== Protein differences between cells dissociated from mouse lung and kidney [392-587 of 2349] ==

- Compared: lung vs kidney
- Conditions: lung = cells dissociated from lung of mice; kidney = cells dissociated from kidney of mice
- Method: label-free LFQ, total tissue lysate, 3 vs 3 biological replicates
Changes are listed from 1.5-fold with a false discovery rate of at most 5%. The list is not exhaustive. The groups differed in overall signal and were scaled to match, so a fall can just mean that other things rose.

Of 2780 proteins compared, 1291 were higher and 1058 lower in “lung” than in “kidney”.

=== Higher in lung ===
Gene	Protein name	Factor	q
Itga3	Integrin alpha-3	18x	2e-07
Myl3	Myosin light chain 3	18x	6e-07
Esam	Endothelial cell-selective adhesion molecule	17x	6e-07
Ca4	Carbonic anhydrase 4	17x	2e-05
Ctnnd1	Catenin delta-1	17x	2e-07
Fmo2	Dimethylaniline monooxygenase [N-oxide-forming] 2	16x	6e-05
Apoh	Beta-2-glycoprotein 1	16x	0.0005
Gusb	Beta-glucuronidase	16x	7e-05
Ctsz	Cathepsin Z	16x	1e-07
Prmt1	Protein arginine N-methyltransferase 1	16x	0.0002
Anxa6	Annexin A6	16x	1e-07
Efhd2	EF-hand domain-containing protein D2	15x	8e-06
Grb2	Growth factor receptor-bound protein 2	15x	6e-06
Ptgs1	Prostaglandin G/H synthase 1	15x	5e-07
Vwa5a	von Willebrand factor A domain-containing protein 5A	15x	3e-06
Lyn	Tyrosine-protein kinase Lyn	15x	2e-06
Capn1	Calpain-1 catalytic subunit	15x	0.0001
Hnrnpa2b1	Heterogeneous nuclear ribonucleoproteins A2/B1	15x	2e-07
H2-D1/H2-L	H-2 class I histocompatibility antigen, D-B alpha chain	14x	3e-07
Lamc1	Laminin subunit gamma-1	14x	5e-05
H4c1	Histone H4	14x	0.0002
Tspan8	Tetraspanin-8	14x	3e-07
Cfl1	Cofilin-1	14x	8e-08
Pygb	Glycogen phosphorylase, brain form	14x	3e-05
Rras	Ras-related protein R-Ras	14x	0.0009
Anxa5	Annexin A5	14x	5e-08
Asah1	Acid ceramidase	14x	7e-06
Ptpn1	Tyrosine-protein phosphatase non-receptor type 1	13x	5e-06
Psmb4	Proteasome subunit beta type-4	13x	9e-07
B2m	Beta-2-microglobulin	13x	7e-07
Sf3b3	Splicing factor 3B subunit 3	13x	4e-05
Pfkp	ATP-dependent 6-phosphofructokinase, platelet type	13x	4e-05
Vamp8	Vesicle-associated membrane protein 8	12x	9e-07
Nans	N-acetylneuraminate-9-phosphate synthase	12x	9e-06
Tpp2	Tripeptidyl-peptidase 2	12x	7e-06
Rac1	Ras-related C3 botulinum toxin substrate 1	12x	7e-07
Ctsd	Cathepsin D	12x	5e-08
Calm3/Calm2/Calm1/…	Calmodulin-3	12x	7e-08
Clic5	Chloride intracellular channel protein 5	12x	0.001
Top2a	DNA topoisomerase 2-alpha	11x	0.001
Tpm2	Tropomyosin beta chain	11x	1e-06
Vat1	Synaptic vesicle membrane protein VAT-1 homolog	11x	2e-05
Pon2	Serum paraoxonase/arylesterase 2	11x	1e-06
Clint1	Clathrin interactor 1	11x	1e-05
Rpia	Ribose-5-phosphate isomerase	11x	4e-05
Akr1b1	Aldo-keto reductase family 1 member B1	11x	4e-06
C3	Complement C3	11x	6e-06
Ctsh	Pro-cathepsin H	10x	7e-05
Psmc3	26S proteasome regulatory subunit 6A	10x	3e-05

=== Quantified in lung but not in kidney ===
Gene	Name	Replicates detected
Sun2	SUN domain-containing protein 2	3/3
Gp1ba	Platelet glycoprotein Ib alpha chain	3/3
Myl9	Myosin regulatory light polypeptide 9	3/3
Hspb1	Heat shock protein beta-1	3/3
Septin1	Septin-1	3/3
Mthfd1l	Monofunctional C1-tetrahydrofolate synthase, mitochondrial	3/3
Cd93	Complement component C1q receptor	3/3
Nap1l4	Nucleosome assembly protein 1-like 4	3/3
Arhgap45	Rho GTPase-activating protein 45	3/3
Sparc	SPARC	3/3
Prkcb	Protein kinase C beta type	3/3
Entpd1	Ectonucleoside triphosphate diphosphohydrolase 1	3/3
Lasp1	LIM and SH3 domain protein 1	3/3
Mapk3	Mitogen-activated protein kinase 3	3/3
Syk	Tyrosine-protein kinase SYK	3/3
Timp3	Metalloproteinase inhibitor 3	3/3
F13a1	Coagulation factor XIII A chain	3/3
Hnrnpa1	Heterogeneous nuclear ribonucleoprotein A1	3/3
Slamf1	Signaling lymphocytic activation molecule	3/3
F5	Coagulation factor V	3/3
Rps6ka3	Ribosomal protein S6 kinase alpha-3	3/3
Stmn1	Stathmin	3/3
Rps25	Small ribosomal subunit protein eS25	3/3
Atp8a1	Phospholipid-transporting ATPase IA	3/3
Coro1c	Coronin-1C	3/3
Cyp2b19	Cytochrome P450 2B19	3/3
Bpifb1	BPI fold-containing family B member 1	3/3
Lcn2	Neutrophil gelatinase-associated lipocalin	3/3
Serbp1	SERPINE1 mRNA-binding protein 1	3/3
Aqp5	Aquaporin-5	3/3
Tppp3	Tubulin polymerization-promoting protein family member 3	3/3
Emd	Emerin	3/3
Fmo3	Flavin-containing monooxygenase 3	3/3
Slc6a14	Sodium- and chloride-dependent neutral and basic amino acid transporter B(0+)	3/3
Myadm	Myeloid-associated differentiation marker	3/3
Rad23b	UV excision repair protein RAD23 homolog B	3/3
Alox5	Polyunsaturated fatty acid 5-lipoxygenase	3/3
Apbb1ip	Amyloid beta A4 precursor protein-binding family B member 1-interacting protein	3/3
Ptk7	Inactive tyrosine-protein kinase 7	3/3
Eml2	Echinoderm microtubule-associated protein-like 2	3/3
Ube2i	SUMO-conjugating enzyme UBC9	3/3
Mpeg1	Macrophage-expressed gene 1 protein	3/3
Ece1	Endothelin-converting enzyme 1	3/3
Myo1b	Unconventional myosin-Ib	3/3
Tjp1	Tight junction protein 1	3/3
Apoc1	Apolipoprotein C-I	3/3
Ly75	Lymphocyte antigen 75	3/3
Erh	Enhancer of rudimentary homolog	3/3
Gmfg	Glia maturation factor gamma	3/3

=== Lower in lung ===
Gene	Protein name	Factor	q
Gstt2	Glutathione S-transferase theta-2	13x	2e-07
Mlycd	Malonyl-CoA decarboxylase, mitochondrial	13x	1e-06
Abhd14b	Putative protein-lysine deacylase ABHD14B	12x	8e-08
Shmt2	Serine hydroxymethyltransferase, mitochondrial	12x	8e-08
Susd2	Sushi domain-containing protein 2	12x	5e-06
Oxct1	Succinyl-CoA:3-ketoacid coenzyme A transferase 1, mitochondrial	12x	9e-07
Atad3a	ATPase family AAA domain-containing protein 3A	12x	6e-07
Gatd3	Glutamine amidotransferase-like class 1 domain-containing protein 3, mitochondrial	12x	4e-07
Afg3l2	Mitochondrial inner membrane m-AAA protease component AFG3L2	12x	1e-05
Fh	Fumarate hydratase, mitochondrial	11x	2e-05
Echdc3	Enoyl-CoA hydratase domain-containing protein 3, mitochondrial	11x	8e-07
Trap1	Heat shock protein 75 kDa, mitochondrial	11x	3e-06
Bpnt1	3'(2'),5'-bisphosphate nucleotidase 1	11x	9e-08
Ndufs8	NADH dehydrogenase [ubiquinone] iron-sulfur protein 8, mitochondrial	11x	1e-05
Mfn1	Mitofusin-1	11x	1e-06
Ndufaf1	Complex I intermediate-associated protein 30, mitochondrial	11x	1e-05
Dars2	Aspartate--tRNA ligase, mitochondrial	11x	3e-05
Ethe1	Persulfide dioxygenase ETHE1, mitochondrial	11x	1e-07
Uqcrh	Cytochrome b-c1 complex subunit 6, mitochondrial	11x	8e-06
Bphl	Serine hydrolase BPHL	11x	6e-08
Slirp	SRA stem-loop-interacting RNA-binding protein, mitochondrial	11x	7e-05
Ndufs2	NADH dehydrogenase [ubiquinone] iron-sulfur protein 2, mitochondrial	11x	5e-08
Ndufs5	NADH dehydrogenase [ubiquinone] iron-sulfur protein 5	11x	1e-07
Hint2	Adenosine 5'-monophosphoramidase HINT2	11x	2e-07
Gls	Glutaminase kidney isoform, mitochondrial	10x	2e-06
Timm10	Mitochondrial import inner membrane translocase subunit Tim10	10x	7e-06
Lars2	Probable leucine--tRNA ligase, mitochondrial	10x	2e-05
Sucla2	Succinate--CoA ligase [ADP-forming] subunit beta, mitochondrial	10x	1e-07
Ndufa13	NADH dehydrogenase [ubiquinone] 1 alpha subcomplex subunit 13	10x	4e-06
Ndufa2	NADH dehydrogenase [ubiquinone] 1 alpha subcomplex subunit 2	10x	2e-07
Acadsb	Short/branched chain specific acyl-CoA dehydrogenase, mitochondrial	10x	4e-06
Suclg2	Succinate--CoA ligase [GDP-forming] subunit beta, mitochondrial	10x	2e-07
Ndufb7	NADH dehydrogenase [ubiquinone] 1 beta subcomplex subunit 7	10x	6e-07
Ndufb1	NADH dehydrogenase [ubiquinone] 1 beta subcomplex subunit 1	10x	1e-05
Acss1	Acetyl-coenzyme A synthetase 2-like, mitochondrial	10x	5e-07
Acad8	Isobutyryl-CoA dehydrogenase, mitochondrial	9.9x	1e-06
Epb41l3	Band 4.1-like protein 3	9.8x	0.006
Atp13a1	Endoplasmic reticulum transmembrane helix translocase	9.8x	0.0001
Tmem256	Transmembrane protein 256	9.7x	6e-07
Mrps30	Large ribosomal subunit protein mL65	9.7x	6e-06
Acads	Short-chain specific acyl-CoA dehydrogenase, mitochondrial	9.6x	5e-08
Lactb	Serine beta-lactamase-like protein LACTB, mitochondrial	9.4x	5e-07
Grhpr	Glyoxylate reductase/hydroxypyruvate reductase	9.3x	2e-07
Ndufb5	NADH dehydrogenase [ubiquinone] 1 beta subcomplex subunit 5, mitochondrial	9.3x	5e-07
Xpnpep1	Xaa-Pro aminopeptidase 1	9.3x	9e-07
Uqcr10	Cytochrome b-c1 complex subunit 9	9.3x	1e-06
Atp1b1	Sodium/potassium-transporting ATPase subunit beta-1	9.2x	1e-05
Dcxr	L-xylulose reductase	9.2x	5e-06
Ndufb11	NADH dehydrogenase [ubiquinone] 1 beta subcomplex subunit 11, mitochondrial	9.2x	9e-07

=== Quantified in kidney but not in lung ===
Gene	Description	Replicates detected
Slc5a12	Sodium-coupled monocarboxylate transporter 2	3/3
Clcnkb	Chloride channel protein ClC-Kb	3/3
Slc7a8	Large neutral amino acids transporter small subunit 2	3/3
Fmo4	Dimethylaniline monooxygenase [N-oxide-forming] 4	3/3
Cth	Cystathionine gamma-lyase	3/3
Bckdk	Branched-chain alpha-ketoacid dehydrogenase kinase	3/3
Calb1	Calbindin	3/3
Nat8f3	N-acetyltransferase family 8 member 3	3/3
Haao	3-hydroxyanthranilate 3,4-dioxygenase	3/3
Slc22a21/Slc22a5	Solute carrier family 22 member 21	3/3
Hykk	Hydroxylysine kinase	3/3
Abcc2	ATP-binding cassette sub-family C member 2	3/3
Ddc	Aromatic-L-amino-acid decarboxylase	3/3
Sult1c2	Sulfotransferase 1C2	3/3
Papss2	Bifunctional 3'-phosphoadenosine 5'-phosphosulfate synthase 2	3/3
Coa7	Cytochrome c oxidase assembly factor 7	3/3
Mrpl23	Large ribosomal subunit protein uL23m	3/3
Slc6a18	Sodium-dependent neutral amino acid transporter B(0)AT3	3/3
Slc2a2	Solute carrier family 2, facilitated glucose transporter member 2	3/3
Scrn2	Secernin-2	3/3
Me1	NADP-dependent malic enzyme	3/3
Tcn2	Transcobalamin-2	3/3
Gstm5	Glutathione S-transferase Mu 5	3/3
Qprt	Nicotinate-nucleotide pyrophosphorylase [carboxylating]	3/3
Slc5a1	Sodium/glucose cotransporter 1	3/3
Acot12	Acetyl-coenzyme A thioesterase	3/3
Nars2	Asparaginyl-tRNA synthetase	3/3
Nat8f1	N-acetyltransferase 8F1	3/3
Slc25a51	Mitochondrial nicotinamide adenine dinucleotide transporter SLC25A51	3/3
Sfxn5	Sideroflexin-5	3/3
Gpt2	Alanine aminotransferase 2	3/3
Tmem126a	Transmembrane protein 126A	3/3
Folr1	Folate receptor alpha	3/3
Htt	Huntingtin	3/3
Slc25a16	Solute carrier family 25 member 16	3/3
Phyh	Phytanoyl-CoA dioxygenase, peroxisomal	3/3
Mttp	Microsomal triglyceride transfer protein large subunit	3/3
Slc22a7	Solute carrier family 22 member 7	3/3
Acad11	Acyl-CoA dehydrogenase family member 11	3/3
Ddx41	Probable ATP-dependent RNA helicase DDX41	3/3
Ank3	Ankyrin-3	3/3
Mtnd1	NADH-ubiquinone oxidoreductase chain 1	3/3
Amn	Protein amnionless	3/3
Tmigd1	Transmembrane and immunoglobulin domain-containing protein 1	3/3
Slc6a20b	Sodium- and chloride-dependent transporter XTRP3B	3/3
Prom1	Prominin-1	3/3
Mettl26	Methyltransferase-like 26	3/3
Nmnat3	Nicotinamide/nicotinic acid mononucleotide adenylyltransferase 3	3/3
Slc26a1	Sulfate anion transporter 1	3/3